# Lipids in fasting plasma of men with a cancer-free prostate biopsy (late-eluting positive-mode LC-MS)

Fasting EDTA plasma was taken before biopsy from men referred for suspected prostate cancer, and this page covers those whose biopsy showed no cancer. The late-eluting fraction of a positive-mode reversed-phase LC-MS run captures mostly lipids, such as phosphatidylcholines, sphingomyelins, lysophospholipids, long-chain acylcarnitines and fat-soluble vitamins.

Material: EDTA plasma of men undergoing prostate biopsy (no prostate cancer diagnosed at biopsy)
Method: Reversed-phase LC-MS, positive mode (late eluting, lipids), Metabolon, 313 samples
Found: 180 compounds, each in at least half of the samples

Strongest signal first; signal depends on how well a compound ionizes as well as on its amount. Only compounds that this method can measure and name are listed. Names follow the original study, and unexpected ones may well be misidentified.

PC 16:0/18:2
PC 18:0/18:2 (tentative)
PC 16:0/18:1
PC 16:0/20:4
SM 18:1;O2/24:1 or SM 18:2;O2/24:0 (tentative)
PC 18:0/20:4
LPC 16:0
PC 16:0/22:6
SM 34:1;O2
alpha-Tocopherol
SM 18:1;O2/22:0 (tentative)
PC 18:0/18:1
SM 42:3;O2 (tentative)
SM 18:1;O2/22:1 or SM 18:2;O2/22:0 or SM 16:1;O2/24:1 (tentative)
LPC 18:0
SM 18:1;O2/24:0
SM 38:1;O2 (tentative)
SM 18:2;O2/16:0 or SM 18:1;O2/16:1 (tentative)
PC 18:0/22:6
PC 18:2/18:2
LPC 18:1
SM 18:1;O2/23:0 (tentative)
SM 41:2;O2 (tentative)
SM 18:1;O2/14:0 or SM 16:1;O2/16:0 (tentative)
SM 18:1;O2/18:0
Bilirubin	seen in 311 of 313
PC 18:2/20:4 (tentative)
Cholesterol
SM 33:1;O2 (tentative)
PE P-18:0/20:4 (tentative)
SM 39:1;O2 (tentative)
SM 18:0;O2/16:0 (tentative)
LPC 20:4 (tentative)
PC P-16:0/18:2 (tentative)
PC 16:0/16:0
PE 18:0/20:4
SM 18:1;O2/18:1 or SM 18:2;O2/18:0
PC 16:0/16:1 (tentative)
gamma-Tocopherol or beta-Tocopherol
PC 18:1/22:6 (tentative)
SM 35:1;O2
PE 18:0/18:2 (tentative)
cis-3,4-Methyleneheptanoylcarnitine
PC P-16:0/20:4 (tentative)
SM 38:2;O2 (tentative)
Retinol
PC 16:0/18:0
PC P-16:0/18:1 (tentative)
PE P-18:0/18:2 (tentative)
CAR 10:1
PE P-16:0/20:4 (tentative)
SM 18:2;O2/24:2 (tentative)
CAR 10:0
SM 37:1;O2 (tentative)
Carotene diol
Piperine	seen in 308 of 313
PC P-16:0/16:0 (tentative)
CAR 18:1
CAR 8:0
LPC 16:1 (tentative)
SM 40:3;O2 (tentative)
PE 16:0/20:4 (tentative)
CAR 16:0
PI 18:0/20:4	seen in 312 of 313
SM 36:0;O2 (tentative)
LPE 18:2 (tentative)
SM 18:2;O2/23:1 (tentative)
PC 14:0/20:4 (tentative)
LacCer 18:1;O2/16:0
HexCer 18:1;O2/16:0
CAR 18:2 (tentative)
CAR 14:1 (tentative)
SM 39:2;O2 (tentative)
SM 18:2;O2/18:1 (tentative)
PE 18:1/20:4 (tentative)	seen in 303 of 313
Cer 18:1;O2/16:0	seen in 312 of 313
CAR 12:1	seen in 276 of 313
CAR 12:0
LPE 20:4 (tentative)
PE 18:0/18:1
PC 14:0/16:0
beta-Cryptoxanthin	seen in 312 of 313
Cer 42:3;O2 (tentative)	seen in 312 of 313
PE 16:0/18:1
PE 16:0/18:2
Bilirubin (tentative)	seen in 310 of 313
LPE 18:0
PE 16:0/22:6 (tentative)
SM 32:2;O2 (tentative)
PC 18:2/18:3 (tentative)	seen in 309 of 313
SM 43:1;O2 (tentative)	seen in 312 of 313
SM 18:0;O2/22:0 (tentative)	seen in 312 of 313
LPE 18:1
PE 18:0/22:6 (tentative)	seen in 312 of 313
PE 18:1/18:2 (tentative)	seen in 308 of 313
LPE 16:0
CAR 11:1
SM 38:0;O2 (tentative)
LPC P-16:0 (tentative)	seen in 302 of 313
Cer 38:1;O2 (tentative)	seen in 310 of 313
CAR 18:0
PE P-16:0/18:1 (tentative)
PE P-16:0/18:2 (tentative)
CAR 10:0;OH
PE P-18:0/18:1	seen in 312 of 313
SM 18:0;O2/14:0 (tentative)
CAR 16:1 (tentative)
Cer 18:1;O2/18:0 (tentative)	seen in 312 of 313
Biliverdin
CAR 14:0	seen in 312 of 313
Cer 18:2;O2/22:0 (tentative)	seen in 312 of 313
LPC 18:3 (tentative)
CAR 26:0 (tentative)
SM 18:1;O2/16:0;O (tentative)
PS 18:0_18:1	seen in 311 of 313
PI 18:0/18:2	seen in 307 of 313
SM 31:1;O2 (tentative)	seen in 312 of 313
HexCer 18:2;O2/22:0 (tentative)	seen in 311 of 313
CAR 24:0 (tentative)	seen in 312 of 313
CAR 26:1 (tentative)
PC P-16:0/16:1 (tentative)	seen in 311 of 313
Sphingosine 1-phosphate
Arachidonoylcholine
SM 38:3;O2 (tentative)
SM 33:2;O2 (tentative)
Cer 40:2;O2 (tentative)	seen in 261 of 313
HexCer 18:1;O2/18:0	seen in 311 of 313
PC 16:1/18:3 (tentative)	seen in 278 of 313
Cer 18:0;O2/16:0	seen in 311 of 313
LPE P-18:0 (tentative)
Palmitoylcholine	seen in 296 of 313
CAR 18:1;DC (tentative)	seen in 312 of 313
Linoleoylcholine (tentative)	seen in 293 of 313
LacCer 18:1;O2/24:1 (tentative)	seen in 309 of 313
PS 18:0/20:4	seen in 205 of 313
PE-Cer 18:1;O2/16:0
CAR 18:3 (tentative)	seen in 272 of 313
LPE P-16:0 (tentative)	seen in 312 of 313
LPC 24:0	seen in 310 of 313
HexCer 18:1;O2/24:1;OH (tentative)	seen in 270 of 313
Cer 18:2;O2/16:0 (tentative)	seen in 311 of 313
CAR 20:1 (tentative)	seen in 299 of 313
PI 16:0/20:4 (tentative)	seen in 278 of 313
DG 18:2_20:4 (tentative)	seen in 215 of 313
Cholest-4-en-3-one	seen in 303 of 313
CAR 18:0;DC (tentative)
CAR 20:4	seen in 312 of 313
Cer 18:2;O2/18:0 (tentative)	seen in 302 of 313
PE 18:2_18:2 (tentative)	seen in 255 of 313
Cer 18:0;O2/18:0 (tentative)	seen in 271 of 313
LPS 18:1	seen in 292 of 313
Palmitoyl ethanolamide
Oleoylcholine	seen in 270 of 313
CAR 20:3 (tentative)	seen in 309 of 313
LacCer 18:1;O2/22:0 (tentative)	seen in 281 of 313
CAR 17:0 (tentative)	seen in 309 of 313
CAR 20:0 (tentative)	seen in 309 of 313
Stearoylcholine (tentative)	seen in 205 of 313
CAR 24:1 (tentative)	seen in 286 of 313
Glycodeoxycholic acid	seen in 170 of 313
CAR 20:2 (tentative)	seen in 305 of 313
Cer 17:1;O2/16:0 (tentative)	seen in 268 of 313
LPE P-18:1 (tentative)	seen in 299 of 313
CAR 18:1;OH	seen in 302 of 313
Sphinganine	seen in 278 of 313
Sphingosine	seen in 228 of 313
Cer 32:1;O2 (tentative)	seen in 208 of 313
Sphinganine 1-phosphate	seen in 289 of 313
CAR 22:6 (tentative)	seen in 226 of 313
Docosahexaenoylcholine	seen in 227 of 313
4-Oxoretinoic acid	seen in 305 of 313
CAR 9:0	seen in 186 of 313
Cer 35:1;O2 (tentative)	seen in 219 of 313
SPB 16:1;O2 (tentative)	seen in 306 of 313
CAR 22:0 (tentative)	seen in 261 of 313
Sphingadienine	seen in 223 of 313
HexCer 18:1;O2/23:1 or HexCer 17:1;O2/24:1 (tentative)	seen in 163 of 313
Deoxycholic acid	seen in 172 of 313
Oleoyl ethanolamide	seen in 167 of 313
CAR 22:5 (tentative)	seen in 171 of 313

Phosphatidylcholines carrying palmitic or stearic acid paired with linoleic, oleic or arachidonic acid rank highest, followed by sphingomyelins and lysophosphatidylcholine 16:0. This matches the phospholipid make-up of circulating lipoproteins. Fat-soluble nutrients such as alpha-tocopherol, retinol and carotenoids are also prominent, alongside bilirubin and cholesterol.